## SM 18:1;O2/20:0

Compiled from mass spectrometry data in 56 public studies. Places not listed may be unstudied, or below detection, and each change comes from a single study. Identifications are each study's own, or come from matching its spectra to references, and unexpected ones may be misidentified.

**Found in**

  blood plasma (Homo sapiens)	9 studies
  liver (Mus musculus)	4 studies
  blood plasma (Mus musculus)	3 studies
  blood serum (Mus musculus)	3 studies
  feces (Homo sapiens)	2 studies
  cerebral cortex (Mus musculus)	2 studies
  right ventricle (Ovis aries)	2 studies
  liver (Homo sapiens)	1 study
  urine (Homo sapiens)	1 study
  esophagus (Homo sapiens)	1 study
  blood serum (Homo sapiens)	1 study
  Jurkat cells (Homo sapiens)	1 study
  activated T cell blasts (Homo sapiens)	1 study
  brain organoids (Homo sapiens)	1 study
  hippocampus (Homo sapiens)	1 study
  MCF-7 cells (Homo sapiens)	1 study
  T-47D cells (Homo sapiens)	1 study
  A549 cells (Homo sapiens)	1 study
  T3M4 cells (Homo sapiens)	1 study
  temporal cortex (Brodmann area 38) (Homo sapiens)	1 study
  glioblastoma stem cells (Homo sapiens)	1 study
  brain (Mesocricetus auratus)	1 study
  heart (Mus musculus)	1 study
  adrenal gland (Mus musculus)	1 study
  small intestine (Mus musculus)	1 study
  white adipose tissue (Mus musculus)	1 study
  epididymal adipose tissue (Mus musculus)	1 study
  skeletal muscle (Mus musculus)	1 study
  cecum (Mus musculus)	1 study
  cecum (Mus musculus with Bacteroides thetaiotaomicron)	1 study
  RAW264.7 cells (Mus musculus)	1 study
  bone marrow-derived macrophages (Mus musculus)	1 study
  liver tumor (Mus musculus)	1 study
  cortical neurons (Mus musculus)	1 study
  blood serum (Mus musculus with Toxoplasma gondii)	1 study
  lung (Mus musculus)	1 study
  lung (Mus musculus with Mycobacterium tuberculosis)	1 study
  adipose tissue (Mus musculus)	1 study
  inguinal adipose tissue (Mus musculus)	1 study
  perigonadal adipose tissue (Mus musculus)	1 study
  CD4+ T cells (Mus musculus)	1 study
  portal vein plasma (Mus musculus)	1 study
  cecal contents (Mus musculus)	1 study
  cerebrum (Mus musculus)	1 study
  spinal cord (Mus musculus)	1 study
  spleen (Myotis lucifugus)	1 study
  spleen (Myotis lucifugus with Pseudogymnoascus destructans)	1 study
  white adipose tissue (Myotis lucifugus)	1 study
  blood plasma (Rattus norvegicus)	1 study
  feces (microbial community with Homo sapiens)	1 study

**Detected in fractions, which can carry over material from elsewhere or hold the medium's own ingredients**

  SH-SY5Y cells, endolysosomes (Homo sapiens)	1 study
  U2OS cells, mitochondria (Homo sapiens)	1 study
  U2OS cells, SMA-solubilized mitochondrial membranes (Homo sapiens)	1 study
  frontal cortex, extracellular vesicles (Homo sapiens)	1 study
  RAW264.7 cells, dense microsomes (Mus musculus)	1 study
  RAW264.7 cells, mitochondria (Mus musculus)	1 study
  RAW264.7 cells, nucleus (Mus musculus)	1 study
  RAW264.7 cells, plasma membrane (Mus musculus)	1 study
  heart, mitochondria (Mus musculus)	1 study

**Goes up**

  pansteatitis vs healthy, in males [adipose tissue of wild-caught male Mozambique tilapia from Loskop Dam]: 5.6-fold (n=9)
  high-fat diet with placebo vs chow diet [plasma of C57BL/6J mice from Jackson Laboratory]: 2.1-fold (n=3)
  high-fat diet with placebo vs chow diet [plasma of 129S1/SvImJ mice from Jackson Laboratory]: 2.2-fold (n=4)
  high-fat diet with placebo vs chow diet [plasma of 129S6/SvEvTac mice from Taconic Farms]: 2.7-fold (n=4)
  chronic unpredictable mild stress vs unstressed control, both given saline [plasma of adult male Sprague-Dawley rats]: 1.7-fold (n=8)
  high-fat diet for 10 weeks vs chow diet, both in adult mice [blood plasma of male C57BL/6 mice]: 3.8-fold (n=10)
  high-fat diet vs chow diet, both with plain water [serum of adult male C57BL/6 mice]: 1.6-fold (n=11)
  fasted vs fed in TgL mice after tamoxifen [serum of adult mice]: 1.9-fold (n=4)
  acetylated LDL preload vs untreated [bone marrow-derived macrophages from male C57BL/6J mice]: 2.2-fold (n=4)
  TLR2 ligand (48 h) vs untreated [bone marrow-derived macrophages from male C57BL/6J mice]: 1.5-fold (n=4)
  TLR9 ligand (48 h) vs untreated [bone marrow-derived macrophages from male C57BL/6J mice]: 1.6-fold (n=4)
  TLR2 ligand (48 h) vs untreated, wild type [bone marrow-derived macrophages from C57BL/6J mice]: 2-fold (n=4)
  TLR2 ligand (48 h) vs untreated, TRIF knockout [bone marrow-derived macrophages from C57BL/6J mice]: 1.9-fold (n=4)
  TLR3 ligand (48 h) vs untreated, TRIF knockout [bone marrow-derived macrophages from C57BL/6J mice]: 1.7-fold (n=4)
  TLR4 ligand (48 h) vs untreated, TRIF knockout [bone marrow-derived macrophages from C57BL/6J mice]: 1.8-fold (n=3)
  metronidazole vs placebo, both on high-fat diet [cecal contents of C57BL/6J mice]: 12-fold (n=4)
  vancomycin vs placebo, both on high-fat diet [cecal contents of C57BL/6J mice]: 22-fold (n=4)
  CMPD1 (25 µM, 14 days) persister cells vs untreated parent cells [human RKI1 patient-derived glioblastoma stem cells]: 2-fold (n=3)
  high-fat diet for mother and offspring vs control diet for both, in macrophage Hif1a knockout [liver of adult male C57BL/6 mice]: quantified only in KO HFD/HFD (n=5)

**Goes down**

  cirrhosis vs normal liver histology [blood plasma from adult patients undergoing surgery]: 2.5-fold (n=20)
  vegan diet vs omnivore diet, day 5 [blood plasma of healthy adult volunteers]: 1.6-fold (n=9)
  deoxycholic acid in drinking water vs plain water, both on chow diet [serum of adult male C57BL/6 mice]: 1.7-fold (n=11)
  PTEN and TP53 knockout vs wild type, both 4 months old [human iPSC-derived brain organoids]: 3.1-fold (n=5)
  PTEN, TP53, CDKN2A and CDKN2B knockout vs wild type, both 4 months old [human iPSC-derived brain organoids]: 2.7-fold (n=5)
  Th17 conditions vs no added cytokines, wild type [in vitro differentiated CD4+ T cells from wild-type C57BL/6 mice]: 2.7-fold (n=3)
  vegan diet vs omnivore diet [stool of healthy adult volunteers]: 4.8-fold (n=8)
  age 24 months vs birth [feces of infants and young children]: 2.9-fold (n=40)
  newborn (day of birth) vs near-term fetus (gestational day 142) [right ventricle heart tissue of near-term fetal and newborn sheep]: 1.7-fold (n=7)